**Felis catus JUP, Junction plakoglobin [A0A2I2UBN8]**

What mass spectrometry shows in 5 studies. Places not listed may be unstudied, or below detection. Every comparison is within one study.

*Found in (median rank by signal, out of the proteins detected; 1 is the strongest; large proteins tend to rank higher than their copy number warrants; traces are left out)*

• connective tissue  no. 290 of 1800 (1 study)
• heart  no. 240 of 530 (1 study)
• oocytes  no. 910 of 3200 (1 study)
• blood serum  no. 660 of 1600 (1 study)
• renal cortex  no. 1300 of 2600 (1 study)
• renal medulla  no. 1600 of 2400 (1 study)